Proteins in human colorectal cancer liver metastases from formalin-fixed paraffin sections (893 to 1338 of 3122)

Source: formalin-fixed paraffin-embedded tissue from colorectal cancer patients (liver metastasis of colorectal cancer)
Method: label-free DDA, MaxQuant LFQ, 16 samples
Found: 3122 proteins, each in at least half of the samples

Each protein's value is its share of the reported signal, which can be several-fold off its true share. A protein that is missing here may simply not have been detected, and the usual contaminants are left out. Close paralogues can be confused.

893. APOH Beta-2-glycoprotein 1 | 0.018%
894. SDHB Succinate dehydrogenase [ubiquinone] iron-sulfur subunit, mitochondrial | 0.018%
895. MTDH Protein LYRIC | 0.018%
896. PPP1R7 Protein phosphatase 1 regulatory subunit 7 | 0.018%
897. SNRPD2 Small nuclear ribonucleoprotein Sm D2 | 0.018%
898. RPL32 Large ribosomal subunit protein eL32 | 0.018%
899. RPS23 Small ribosomal subunit protein uS12 | 0.018%
900. LAMA5 Laminin subunit alpha-5 | 0.018%
901. C1QBP Complement component 1 Q subcomponent-binding protein, mitochondrial | 0.018%
902. AP2B1 AP-2 complex subunit beta | 0.018%
903. TMT1A Thiol S-methyltransferase TMT1A | 0.018%
904. AK4 Adenylate kinase 4, mitochondrial | 0.018%
905. RIDA 2-iminobutanoate/2-iminopropanoate deaminase | 0.018%
906. KHDRBS1 KH domain-containing, RNA-binding, signal transduction-associated protein 1 | 0.018%
907. RPS27L Ribosomal protein eS27-like | 0.018%
908. UQCRFS1 Cytochrome b-c1 complex subunit Rieske, mitochondrial | 0.018%
909. RNASE3 Eosinophil cationic protein | 0.018%
910. ARL8B ADP-ribosylation factor-like protein 8B | 0.018%
911. HPD 4-hydroxyphenylpyruvate dioxygenase | 0.018%
912. GSPT1/GSPT2 Eukaryotic peptide chain release factor GTP-binding subunit ERF3A | 0.018%
913. ADH1A Alcohol dehydrogenase 1A | 0.018%
914. KTN1 Kinectin | 0.018%
915. MAT2A S-adenosylmethionine synthase isoform type-2 | 0.018%
916. AKR7A2 Aflatoxin B1 aldehyde reductase member 2 | 0.018%
917. NANS N-acetylneuraminate-9-phosphate synthase | 0.018%
918. SLC2A1 Solute carrier family 2, facilitated glucose transporter member 1 | 0.018%
919. COX5B Cytochrome c oxidase subunit 5B, mitochondrial | 0.018%
920. IMPDH2 Inosine-5'-monophosphate dehydrogenase 2 | 0.017%
921. USP7 Ubiquitin carboxyl-terminal hydrolase 7 | 0.017%
922. ERLIN2 Erlin-2 | 0.017%
923. PITRM1 Presequence protease, mitochondrial | 0.017%
924. USO1 General vesicular transport factor p115 | 0.017%
925. SEC23A Protein transport protein Sec23A | 0.017%
926. CD9 CD9 antigen | 0.017%
927. CLTA Clathrin light chain A | 0.017%
928. SAR1A Small COPII coat GTPase SAR1A | 0.017%
929. VAPB Vesicle-associated membrane protein-associated protein B/C | 0.017%
930. ELAVL1 ELAV-like protein 1 | 0.017%
931. HDHD3 | 0.017%
932. DCTN2 Dynactin subunit 2 | 0.017%
933. HARS1 Histidine--tRNA ligase, cytoplasmic | 0.017%
934. HAO1 2-Hydroxyacid oxidase 1 | 0.017%
935. UPF1 Regulator of nonsense transcripts 1 | 0.017%
936. NOP56 Nucleolar protein 56 | 0.017%
937. HSDL2 Hydroxysteroid dehydrogenase-like protein 2 | 0.017%
938. TTLL12 Tubulin--tyrosine ligase-like protein 12 | 0.017%
939. FAM120A Constitutive coactivator of PPAR-gamma-like protein 1 | 0.017%
940. APEH Acylamino-acid-releasing enzyme | 0.017%
941. HMGCL Hydroxymethylglutaryl-CoA lyase, mitochondrial | 0.017%
942. LAMB1 Laminin subunit beta-1 | 0.017%
943. ATP1B1 Sodium/potassium-transporting ATPase subunit beta-1 | 0.017%
944. PRPF19 Pre-mRNA-processing factor 19 | 0.017%
945. SEC22B Vesicle-trafficking protein SEC22b | 0.017%
946. EIF2S2 Eukaryotic translation initiation factor 2 subunit 2 | 0.017%
947. U2AF2 Splicing factor U2AF 65 kDa subunit | 0.017%
948. NUDT21 Cleavage and polyadenylation specificity factor subunit 5 | 0.017%
949. ALDOC Fructose-bisphosphate aldolase C | 0.017%
950. GPD2 Glycerol-3-phosphate dehydrogenase, mitochondrial | 0.017%
951. TAPBP Tapasin | 0.016%
952. PSMD5 26S proteasome non-ATPase regulatory subunit 5 | 0.016%
953. COPE Coatomer subunit epsilon | 0.016%
954. LRRC47 Leucine-rich repeat-containing protein 47 | 0.016%
955. PSMC1 26S proteasome regulatory subunit 4 | 0.016%
956. TWF2 Twinfilin-2 | 0.016%
957. TTN Titin | 0.016%
958. HLA-DRB1 HLA class II histocompatibility antigen, DRB1 beta chain | 0.016%
959. LARS1 Leucine--tRNA ligase, cytoplasmic | 0.016%
960. STOML2 Stomatin-like protein 2, mitochondrial | 0.016%
961. LYPLA1 Acyl-protein thioesterase 1 | 0.016%
962. TXNRD1 Thioredoxin reductase 1, cytoplasmic | 0.016%
963. GPX2 Glutathione peroxidase 2 | 0.016%
964. EIF3I Eukaryotic translation initiation factor 3 subunit I | 0.016%
965. SBDS Ribosome maturation protein SBDS | 0.016%
966. AP2A2 AP-2 complex subunit alpha-2 | 0.016%
967. LTBP2 Latent-transforming growth factor beta-binding protein 2 | 0.016%
968. SLIRP SRA stem-loop-interacting RNA-binding protein, mitochondrial | 0.016%
969. AK1 Adenylate kinase isoenzyme 1 | 0.016%
970. OPA1 Dynamin-like GTPase OPA1, mitochondrial | 0.016%
971. EHD4 EH domain-containing protein 4 | 0.016%
972. VASP Vasodilator-stimulated phosphoprotein | 0.016%
973. HNRNPH3 Heterogeneous nuclear ribonucleoprotein H3 | 0.016%
974. H2AX/H2AC1 Histone H2AX | 0.016%
975. PRPS1 Ribose-phosphate pyrophosphokinase 1 | 0.016%
976. ITGAM Integrin alpha-M | 0.016%
977. GLYAT Glycine N-acyltransferase | 0.016%
978. ANP32B Acidic leucine-rich nuclear phosphoprotein 32 family member B | 0.016%
979. MYLK Myosin light chain kinase, smooth muscle | 0.016%
980. TPP2 Tripeptidyl-peptidase 2 | 0.016%
981. RPS15 Small ribosomal subunit protein uS19 | 0.016%
982. ALYREF THO complex subunit 4 | 0.016%
983. RBM14 RNA-binding protein 14 | 0.016%
984. CYP2C9 Cytochrome P450 2C9 | 0.016%
985. SLC25A11 Mitochondrial 2-oxoglutarate/malate carrier protein | 0.016%
986. ADH6 Alcohol dehydrogenase 6 | 0.016%
987. CYRIB CYFIP-related Rac1 interactor B | 0.016%
988. MNDA Myeloid cell nuclear differentiation antigen | 0.015%
989. TUBB6 Tubulin beta-6 chain | 0.015%
990. CCAR2 Cell cycle and apoptosis regulator protein 2 | 0.015%
991. SPR Sepiapterin reductase | 0.015%
992. FAU Ubiquitin-like FUBI-ribosomal protein eS30 fusion protein | 0.015%
993. DBNL Drebrin-like protein | 0.015%
994. APOA2 Apolipoprotein A-II | 0.015%
995. TECR Very-long-chain enoyl-CoA reductase | 0.015%
996. LBR Delta(14)-sterol reductase LBR | 0.015%
997. PIGR Polymeric immunoglobulin receptor | 0.015%
998. ALDH5A1 Succinate-semialdehyde dehydrogenase | 0.015%
999. DCTN1 Dynactin subunit 1 | 0.015%
1000. PSMB3 Proteasome subunit beta type-3 | 0.015%
1001. TIMP1 Metalloproteinase inhibitor 1 | 0.015%
1002. MGST1 Microsomal glutathione S-transferase 1 | 0.015%
1003. PPA2 Inorganic pyrophosphatase 2, mitochondrial | 0.015%
1004. NOP58 Nucleolar protein 58 | 0.015%
1005. PTPRC Receptor-type tyrosine-protein phosphatase C | 0.015%
1006. CTSC Dipeptidyl peptidase 1 | 0.015%
1007. SERPIND1 Heparin cofactor 2 | 0.015%
1008. HEXA Beta-hexosaminidase subunit alpha | 0.015%
1009. PGLS 6-phosphogluconolactonase | 0.015%
1010. NIT2 Omega-amidase NIT2 | 0.015%
1011. GUSB Beta-glucuronidase | 0.015%
1012. TMPO Lamina-associated polypeptide 2, isoform alpha | 0.015%
1013. SERPINB9 Serpin B9 | 0.015%
1014. PARP4 Protein mono-ADP-ribosyltransferase PARP4 | 0.015%
1015. TICAM2/TMED7 TIR domain-containing adapter molecule 2 | 0.015%
1016. GTF2I General transcription factor II-I | 0.015%
1017. ACSM2B Acyl-coenzyme A synthetase ACSM2B, mitochondrial | 0.015%
1018. UBE2I SUMO-conjugating enzyme UBC9 | 0.015%
1019. SLC3A2 Amino acid transporter heavy chain SLC3A2 | 0.015%
1020. UQCRB Cytochrome b-c1 complex subunit 7 | 0.015%
1021. STT3B Dolichyl-diphosphooligosaccharide--protein glycosyltransferase subunit STT3B | 0.015%
1022. GCA Grancalcin | 0.015%
1023. RO60 RNA-binding protein RO60 | 0.015%
1024. NUTF2 Nuclear transport factor 2 | 0.015%
1025. RANBP1 Ran-specific GTPase-activating protein | 0.015%
1026. ATAD3A ATPase family AAA domain-containing protein 3A | 0.015%
1027. YARS1 Tyrosine--tRNA ligase, cytoplasmic | 0.015%
1028. PSMD7 26S proteasome non-ATPase regulatory subunit 7 | 0.015%
1029. ERP29 Endoplasmic reticulum resident protein 29 | 0.015%
1030. ATP5F1D ATP synthase F(1) complex subunit delta, mitochondrial | 0.015%
1031. AZGP1 Zinc-alpha-2-glycoprotein | 0.015%
1032. FARSA Phenylalanine--tRNA ligase alpha subunit | 0.015%
1033. PCCB Propionyl-CoA carboxylase beta chain, mitochondrial | 0.015%
1034. IPO7 Importin-7 | 0.015%
1035. UFL1 E3 UFM1-protein ligase 1 | 0.015%
1036. A8K6Q8 Transferrin receptor protein 1 | 0.015%
1037. BANF1 Barrier-to-autointegration factor | 0.015%
1038. CDH1 Cadherin-1 | 0.015%
1039. ABCD3 ATP-binding cassette sub-family D member 3 | 0.015%
1040. SURF4 Surfeit locus protein 4 | 0.015%
1041. CNN2 Calponin-2 | 0.014%
1042. NACA Nascent polypeptide-associated complex subunit alpha | 0.014%
1043. RSU1 Ras suppressor protein 1 | 0.014%
1044. RPL28 Large ribosomal subunit protein eL28 | 0.014%
1045. PML Protein PML | 0.014%
1046. NIBAN1 Protein Niban 1 | 0.014%
1047. PDLIM3 PDZ and LIM domain protein 3 | 0.014%
1048. FDPS Farnesyl pyrophosphate synthase | 0.014%
1049. MLEC Malectin | 0.014%
1050. TMED2 Transmembrane emp24 domain-containing protein 2 | 0.014%
1051. NAPA Alpha-soluble NSF attachment protein | 0.014%
1052. CNPY2 Protein canopy homolog 2 | 0.014%
1053. SRSF7 Serine/arginine-rich splicing factor 7 | 0.014%
1054. GRB2 Growth factor receptor-bound protein 2 | 0.014%
1055. NDUFS3 NADH dehydrogenase [ubiquinone] iron-sulfur protein 3, mitochondrial | 0.014%
1056. NUP160 Nuclear pore complex protein Nup160 | 0.014%
1057. GALE UDP-glucose 4-epimerase | 0.014%
1058. CTSZ Cathepsin Z | 0.014%
1059. NIPSNAP3A Protein NipSnap homolog 3A | 0.014%
1060. CDK1 Cyclin-dependent kinase 1 | 0.014%
1061. RHOG Rho-related GTP-binding protein RhoG | 0.014%
1062. HACD3 Very-long-chain (3R)-3-hydroxyacyl-CoA dehydratase 3 | 0.014%
1063. CMAS N-acylneuraminate cytidylyltransferase | 0.014%
1064. CDC5L Cell division cycle 5-like protein | 0.014%
1065. B7Z8Y3 Double-stranded RNA-specific adenosine deaminase | 0.014%
1066. HPRT1 Hypoxanthine-guanine phosphoribosyltransferase | 0.014%
1067. PDCD6 Programmed cell death protein 6 | 0.014%
1068. AKR1C3 Aldo-keto reductase family 1 member C3 | 0.014%
1069. CYB5R1 NADH-cytochrome b5 reductase 1 | 0.014%
1070. DNM1L Dynamin-1-like protein | 0.014%
1071. RELA Transcription factor p65 | 0.014%
1072. ASPN Asporin | 0.014%
1073. PKP3 Plakophilin-3 | 0.014%
1074. HMGA1 High mobility group protein HMG-I/HMG-Y | 0.014%
1075. RPL38 Large ribosomal subunit protein eL38 | 0.014%
1076. AIMP1 Aminoacyl tRNA synthase complex-interacting multifunctional protein 1 | 0.014%
1077. PMPCA Mitochondrial-processing peptidase subunit alpha | 0.014%
1078. UBA2 SUMO-activating enzyme subunit 2 | 0.014%
1079. CSNK2A1 Casein kinase II subunit alpha | 0.014%
1080. EIF3H Eukaryotic translation initiation factor 3 subunit H | 0.014%
1081. DDAH2 Putative hydrolase DDAH2 | 0.013%
1082. PSMC3 26S proteasome regulatory subunit 6A | 0.013%
1083. PCMT1 Protein-L-isoaspartate(D-aspartate) O-methyltransferase | 0.013%
1084. RNF213 E3 ubiquitin-protein ligase RNF213 | 0.013%
1085. PCNA Proliferating cell nuclear antigen | 0.013%
1086. RTRAF RNA transcription, translation and transport factor protein | 0.013%
1087. TRIM25 E3 ubiquitin/ISG15 ligase TRIM25 | 0.013%
1088. LIMA1 LIM domain and actin-binding protein 1 | 0.013%
1089. MYO6 Unconventional myosin-VI | 0.013%
1090. SYNE1 Nesprin-1 | 0.013%
1091. EPHX2 Bifunctional epoxide hydrolase 2 | 0.013%
1092. SFXN3 Sideroflexin-3 | 0.013%
1093. ATP5ME ATP synthase F(0) complex subunit e, mitochondrial | 0.013%
1094. SCARB2 Lysosome membrane protein 2 | 0.013%
1095. ABCE1 ATP-binding cassette sub-family E member 1 | 0.013%
1096. EIF4H Eukaryotic translation initiation factor 4H | 0.013%
1097. BZW1 eIF5-mimic protein 2 | 0.013%
1098. ANPEP Aminopeptidase N | 0.013%
1099. ITGB4 Integrin beta-4 | 0.013%
1100. SCCPDH Saccharopine dehydrogenase-like oxidoreductase | 0.013%
1101. NUDC Nuclear migration protein nudC | 0.013%
1102. SLC25A6 ADP/ATP translocase 3 | 0.013%
1103. C8B Complement component C8 beta chain | 0.013%
1104. TPT1 Translationally-controlled tumor protein | 0.013%
1105. COLGALT1 Procollagen galactosyltransferase 1 | 0.013%
1106. NCKAP1 Nck-associated protein 1 | 0.013%
1107. TUBA1A/TUBA3D/TUBA3C/… Tubulin alpha-1A chain | 0.013%
1108. SAE1 SUMO-activating enzyme subunit 1 | 0.013%
1109. XPNPEP1 Xaa-Pro aminopeptidase 1 | 0.013%
1110. MTTP Microsomal triglyceride transfer protein large subunit | 0.013%
1111. RPS6KA3 Ribosomal protein S6 kinase alpha-3 | 0.013%
1112. SSR4 Translocon-associated protein subunit delta | 0.013%
1113. PAPSS2 Bifunctional 3'-phosphoadenosine 5'-phosphosulfate synthase 2 | 0.013%
1114. SOD3 Extracellular superoxide dismutase [Cu-Zn] | 0.013%
1115. SULT1A1 Sulfotransferase 1A1 | 0.013%
1116. SF3A1 Splicing factor 3A subunit 1 | 0.013%
1117. MFAP4 Microfibril-associated glycoprotein 4 | 0.013%
1118. PARVA Alpha-parvin | 0.013%
1119. ITGA1 Integrin alpha-1 | 0.013%
1120. EIF3D Eukaryotic translation initiation factor 3 subunit D | 0.013%
1121. SEC24C Protein transport protein Sec24C | 0.013%
1122. MANF Mesencephalic astrocyte-derived neurotrophic factor | 0.013%
1123. LTB4DH | 0.013%
1124. RAC2 Ras-related C3 botulinum toxin substrate 2 | 0.013%
1125. GAA Lysosomal alpha-glucosidase | 0.013%
1126. PGRMC1 Membrane-associated progesterone receptor component 1 | 0.013%
1127. GALK1 Galactokinase | 0.013%
1128. TSPO Translocator protein | 0.013%
1129. ADK Adenosine kinase | 0.013%
1130. ACP1 Low molecular weight phosphotyrosine protein phosphatase | 0.013%
1131. DKC1 H/ACA ribonucleoprotein complex subunit DKC1 | 0.013%
1132. PRMT1 Protein arginine N-methyltransferase 1 | 0.013%
1133. PDGFRB Platelet-derived growth factor receptor beta | 0.013%
1134. CNN3 Calponin-3 | 0.013%
1135. NQO1 NAD(P)H dehydrogenase [quinone] 1 | 0.013%
1136. AP1G1 AP-1 complex subunit gamma-1 | 0.013%
1137. IFI16 | 0.013%
1138. FKBP1A Peptidyl-prolyl cis-trans isomerase FKBP1A | 0.013%
1139. DHRS7 Dehydrogenase/reductase SDR family member 7 | 0.013%
1140. SNRNP70 U1 small nuclear ribonucleoprotein 70 kDa | 0.013%
1141. ASPH Aspartyl/asparaginyl beta-hydroxylase | 0.013%
1142. CHD4 Chromodomain-helicase-DNA-binding protein 4 | 0.013%
1143. AGMAT Guanidino acid hydrolase, mitochondrial | 0.012%
1144. CDC37 Hsp90 co-chaperone Cdc37 | 0.012%
1145. CBX3 Chromobox protein homolog 3 | 0.012%
1146. STAT3 Signal transducer and activator of transcription 3 | 0.012%
1147. PYCARD Apoptosis-associated speck-like protein containing a CARD | 0.012%
1148. TOMM40 Mitochondrial import receptor subunit TOM40 homolog | 0.012%
1149. UBA6 Ubiquitin-like modifier-activating enzyme 6 | 0.012%
1150. TNPO1 Transportin-1 | 0.012%
1151. MYO1B Unconventional myosin-Ib | 0.012%
1152. SNU13 NHP2-like protein 1 | 0.012%
1153. PAK2 Serine/threonine-protein kinase PAK 2 | 0.012%
1154. PUF60 Poly(U)-binding-splicing factor PUF60 | 0.012%
1155. PSMD14 26S proteasome non-ATPase regulatory subunit 14 | 0.012%
1156. SAMM50 Sorting and assembly machinery component 50 homolog | 0.012%
1157. API5 Apoptosis inhibitor 5 | 0.012%
1158. DIAPH1 Protein diaphanous homolog 1 | 0.012%
1159. HNRNPDL Heterogeneous nuclear ribonucleoprotein D-like | 0.012%
1160. PSMD12 26S proteasome non-ATPase regulatory subunit 12 | 0.012%
1161. TARDBP TAR DNA-binding protein 43 | 0.012%
1162. HDHD5 Haloacid dehalogenase-like hydrolase domain-containing 5 | 0.012%
1163. ATL3 Atlastin-3 | 0.012%
1164. AP2M1 AP-2 complex subunit mu | 0.012%
1165. DDX6 Probable ATP-dependent RNA helicase DDX6 | 0.012%
1166. PAFAH1B1 Platelet-activating factor acetylhydrolase IB subunit beta | 0.012%
1167. PSMD8 26S proteasome non-ATPase regulatory subunit 8 | 0.012%
1168. FHL2 Four and a half LIM domains protein 2 | 0.012%
1169. HSD17B6 17-beta-hydroxysteroid dehydrogenase type 6 | 0.012%
1170. MTAP S-methyl-5'-thioadenosine phosphorylase | 0.012%
1171. PICALM Phosphatidylinositol-binding clathrin assembly protein | 0.012%
1172. CHDH Choline dehydrogenase, mitochondrial | 0.012%
1173. ACTR1A Alpha-centractin | 0.012%
1174. AOC3 Amine oxidase [copper-containing] 3 | 0.012%
1175. DDX46 Probable ATP-dependent RNA helicase DDX46 | 0.012%
1176. UBR4 E3 ubiquitin-protein ligase UBR4 | 0.012%
1177. PRKAR1A cAMP-dependent protein kinase type I-alpha regulatory subunit | 0.012%
1178. NASP Nuclear autoantigenic sperm protein | 0.012%
1179. MAPK3 Mitogen-activated protein kinase 3 | 0.012%
1180. PON2 Serum paraoxonase/arylesterase 2 | 0.012%
1181. SNRPA U1 small nuclear ribonucleoprotein A | 0.012%
1182. BZW2 eIF5-mimic protein 1 | 0.012%
1183. TPSAB1/TPSB2 Tryptase alpha/beta-1 | 0.012%
1184. ACOT13 Acyl-coenzyme A thioesterase 13 | 0.012%
1185. SNRPA1 U2 small nuclear ribonucleoprotein A' | 0.012%
1186. VDAC3 Non-selective voltage-gated ion channel VDAC3 | 0.012%
1187. GSTT1 Glutathione S-transferase theta-1 | 0.012%
1188. NDUFA8 NADH dehydrogenase [ubiquinone] 1 alpha subcomplex subunit 8 | 0.012%
1189. RECQL ATP-dependent DNA helicase Q1 | 0.012%
1190. PUM3 Pumilio homolog 3 | 0.012%
1191. ELOB Elongin-B | 0.012%
1192. AP3B1 AP-3 complex subunit beta-1 | 0.012%
1193. PDXDC1 Pyridoxal-dependent decarboxylase domain-containing protein 1 | 0.012%
1194. VPS29 Vacuolar protein sorting-associated protein 29 | 0.011%
1195. RCC1 Regulator of chromosome condensation | 0.011%
1196. TAP2 Antigen peptide transporter 2 | 0.011%
1197. ARF6 ADP-ribosylation factor 6 | 0.011%
1198. ILVBL 2-hydroxyacyl-CoA lyase 2 | 0.011%
1199. TINAGL1 Tubulointerstitial nephritis antigen-like | 0.011%
1200. DARS2 Aspartate--tRNA ligase, mitochondrial | 0.011%
1201. OCIAD2 OCIA domain-containing protein 2 | 0.011%
1202. ARPC1B Actin-related protein 2/3 complex subunit 1B | 0.011%
1203. CORO7 Coronin-7 | 0.011%
1204. NAPRT Nicotinate phosphoribosyltransferase | 0.011%
1205. RALA Ras-related protein Ral-A | 0.011%
1206. UMPS Uridine 5'-monophosphate synthase | 0.011%
1207. SERPINF2 Alpha-2-antiplasmin | 0.011%
1208. GDI1 Rab GDP dissociation inhibitor alpha | 0.011%
1209. DEK Protein DEK | 0.011%
1210. RRAS Ras-related protein R-Ras | 0.011%
1211. CAST Calpastatin | 0.011%
1212. OSTF1 Osteoclast-stimulating factor 1 | 0.011%
1213. CTSS Cathepsin S | 0.011%
1214. PPP2CA/PPP2CB Serine/threonine-protein phosphatase 2A catalytic subunit alpha isoform | 0.011%
1215. USP14 Ubiquitin carboxyl-terminal hydrolase 14 | 0.011%
1216. LTBP1 Latent-transforming growth factor beta-binding protein 1 | 0.011%
1217. DPT Dermatopontin | 0.011%
1218. PMM2 Phosphomannomutase 2 | 0.011%
1219. HCLS1 Hematopoietic lineage cell-specific protein | 0.011%
1220. PRTN3 Myeloblastin | 0.011%
1221. ETF1 Eukaryotic peptide chain release factor subunit 1 | 0.011%
1222. SSRP1 FACT complex subunit SSRP1 | 0.011%
1223. ATP5MG ATP synthase F(0) complex subunit g, mitochondrial | 0.011%
1224. VPS4B Vacuolar protein sorting-associated protein 4B | 0.011%
1225. AFG3L2 Mitochondrial inner membrane m-AAA protease component AFG3L2 | 0.011%
1226. GLG1 Golgi apparatus protein 1 | 0.011%
1227. LGALS9 Galectin-9 | 0.011%
1228. CTBP1 C-terminal-binding protein 1 | 0.011%
1229. AGRN Agrin | 0.011%
1230. PON1 Serum paraoxonase/arylesterase 1 | 0.011%
1231. SLC27A5 Long-chain fatty acid transport protein 5 | 0.011%
1232. CYB5B Cytochrome b5 type B | 0.011%
1233. FMO5 Flavin-containing monooxygenase 5 | 0.011%
1234. CYP27A1 Sterol 26-hydroxylase, mitochondrial | 0.011%
1235. HEBP1 Heme-binding protein 1 | 0.011%
1236. C1QC Complement C1q subcomponent subunit C | 0.011%
1237. FLOT1 Flotillin-1 | 0.011%
1238. PTPN6 Tyrosine-protein phosphatase non-receptor type 6 | 0.011%
1239. GNA11 Guanine nucleotide-binding protein subunit alpha-11 | 0.011%
1240. TNS1 Tensin-1 | 0.011%
1241. GMPS GMP synthase [glutamine-hydrolyzing] | 0.011%
1242. SH3BGRL3 SH3 domain-binding glutamic acid-rich-like protein 3 | 0.011%
1243. DNPH1 5-hydroxymethyl-dUMP N-hydrolase | 0.011%
1244. LETM1 Mitochondrial proton/calcium exchanger protein | 0.011%
1245. TOP1 DNA topoisomerase 1 | 0.011%
1246. HSP90AB2P Putative heat shock protein HSP 90-beta 2 | 0.011%
1247. FLJ20699 | 0.011%
1248. CNN1 Calponin-1 | 0.011%
1249. PNPO Pyridoxine-5'-phosphate oxidase | 0.011%
1250. GLB1 Beta-galactosidase | 0.01%
1251. TM9SF2 Transmembrane 9 superfamily member 2 | 0.01%
1252. RPL37A Large ribosomal subunit protein eL43 | 0.01%
1253. GNAS Guanine nucleotide-binding protein G(s) subunit alpha isoforms short | 0.01%
1254. UGT2B7 UDP-glucuronosyltransferase 2B7 | 0.01%
1255. IFITM1 | 0.01%
1256. LAMA4 Laminin subunit alpha-4 | 0.01%
1257. EIF3M Eukaryotic translation initiation factor 3 subunit M | 0.01%
1258. ITGA2 Integrin alpha-2 | 0.01%
1259. CHMP4B Charged multivesicular body protein 4b | 0.01%
1260. NOMO1/NOMO2/NOMO3 BOS complex subunit NOMO1 | 0.01%
1261. PITPNB Phosphatidylinositol transfer protein beta isoform | 0.01%
1262. BPNT1 3'(2'),5'-bisphosphate nucleotidase 1 | 0.01%
1263. NUDT5 ADP-sugar pyrophosphatase | 0.01%
1264. C11orf54 Ester hydrolase C11orf54 | 0.01%
1265. PGRMC2 Membrane-associated progesterone receptor component 2 | 0.01%
1266. H3C15 Histone H3.2 | 0.01%
1267. SH3BGRL Adapter SH3BGRL | 0.01%
1268. HCFC1 Host cell factor 1 | 0.01%
1269. SLC25A20 Mitochondrial carnitine/acylcarnitine carrier protein | 0.01%
1270. BLVRA Biliverdin reductase A | 0.01%
1271. AP3D1 AP-3 complex subunit delta-1 | 0.01%
1272. LAD1 Ladinin-1 | 0.01%
1273. SEC61A1 Protein transport protein Sec61 subunit alpha isoform 1 | 0.01%
1274. S100A10 Protein S100-A10 | 0.01%
1275. SRPRB Signal recognition particle receptor subunit beta | 0.01%
1276. LCN2 Neutrophil gelatinase-associated lipocalin | 0.01%
1277. AGT Angiotensinogen | 0.01%
1278. USP9X Ubiquitin carboxyl-terminal hydrolase 9X | 0.01%
1279. NMT1 Glycylpeptide N-tetradecanoyltransferase 1 | 0.01%
1280. PMPCB Mitochondrial-processing peptidase subunit beta | 0.01%
1281. MAT2B Methionine adenosyltransferase 2 subunit beta | 0.0099%
1282. PACSIN2 Protein kinase C and casein kinase substrate in neurons protein 2 | 0.0099%
1283. OSBP Oxysterol-binding protein 1 | 0.0099%
1284. ADD1 Alpha-adducin | 0.0099%
1285. CNP 2',3'-cyclic-nucleotide 3'-phosphodiesterase | 0.0099%
1286. PYCR1 Pyrroline-5-carboxylate reductase 1, mitochondrial | 0.0098%
1287. UQCRQ Cytochrome b-c1 complex subunit 8 | 0.0098%
1288. RAB21 Ras-related protein Rab-21 | 0.0098%
1289. PAFAH1B2 Platelet-activating factor acetylhydrolase IB subunit alpha2 | 0.0098%
1290. SPRYD4 SPRY domain-containing protein 4 | 0.0098%
1291. TMED4 Transmembrane emp24 domain-containing protein 4 | 0.0098%
1292. IDH3B Isocitrate dehydrogenase [NAD] subunit beta, mitochondrial | 0.0098%
1293. ARL6IP5 PRA1 family protein 3 | 0.0098%
1294. AHSA1 Activator of 90 kDa heat shock protein ATPase homolog 1 | 0.0097%
1295. EIF5B Eukaryotic translation initiation factor 5B | 0.0097%
1296. SNX3 Sorting nexin-3 | 0.0097%
1297. BCKDHA 2-oxoisovalerate dehydrogenase subunit alpha, mitochondrial | 0.0097%
1298. TXNL1 Thioredoxin-like protein 1 | 0.0097%
1299. CAB39 Calcium-binding protein 39 | 0.0097%
1300. EPS8 Epidermal growth factor receptor kinase substrate 8 | 0.0097%
1301. GNPDA1 Glucosamine-6-phosphate deaminase 1 | 0.0096%
1302. B3KW79 Carboxypeptidase | 0.0096%
1303. CACYBP Calcyclin-binding protein | 0.0096%
1304. ECI2 Enoyl-CoA delta isomerase 2 | 0.0096%
1305. ERGIC1 Endoplasmic reticulum-Golgi intermediate compartment protein 1 | 0.0096%
1306. CRIP1 Cysteine-rich protein 1 | 0.0096%
1307. MGST3 Glutathione S-transferase 3, mitochondrial | 0.0096%
1308. TIMM44 Mitochondrial import inner membrane translocase subunit TIM44 | 0.0096%
1309. TPD52 Tumor protein D52 | 0.0096%
1310. CD14 Monocyte differentiation antigen CD14 | 0.0096%
1311. RPL39P5/RPL39 Putative ribosomal protein eL39-like 5 | 0.0095%
1312. NCLN BOS complex subunit NCLN | 0.0095%
1313. IFI30 Gamma-interferon-inducible lysosomal thiol reductase | 0.0095%
1314. SMC1A Structural maintenance of chromosomes protein 1A | 0.0095%
1315. XRN2 5'-3' exoribonuclease 2 | 0.0095%
1316. DTYMK Thymidylate kinase | 0.0095%
1317. CCDC47 PAT complex subunit CCDC47 | 0.0095%
1318. VAC14 Protein VAC14 homolog | 0.0095%
1319. PGM3 Phosphoacetylglucosamine mutase | 0.0094%
1320. ATP5MF/PTCD1 ATP synthase F(0) complex subunit f, mitochondrial | 0.0094%
1321. CASK Peripheral plasma membrane protein CASK | 0.0094%
1322. CYP4F2 Cytochrome P450 4F2 | 0.0094%
1323. PDAP1 28 kDa heat- and acid-stable phosphoprotein | 0.0094%
1324. MAT1A S-adenosylmethionine synthase isoform type-1 | 0.0094%
1325. SERPINB5 Serpin B5 | 0.0094%
1326. MYO1F Unconventional myosin-If | 0.0094%
1327. CISD1 CDGSH iron-sulfur domain-containing protein 1 | 0.0094%
1328. COX6B1 Cytochrome c oxidase subunit 6B1 | 0.0093%
1329. BSG Basigin | 0.0093%
1330. GLRX3 Glutaredoxin-3 | 0.0093%
1331. QSOX1 Sulfhydryl oxidase 1 | 0.0093%
1332. RPS27 Small ribosomal subunit protein eS27 | 0.0093%
1333. PRG2 Bone marrow proteoglycan | 0.0093%
1334. EEA1 Early endosome antigen 1 | 0.0093%
1335. RSL1D1 Ribosomal L1 domain-containing protein 1 | 0.0093%
1336. FLII Protein flightless-1 homolog | 0.0093%
1337. EIF5 Eukaryotic translation initiation factor 5 | 0.0092%
1338. TBL2 Transducin beta-like protein 2 | 0.0092%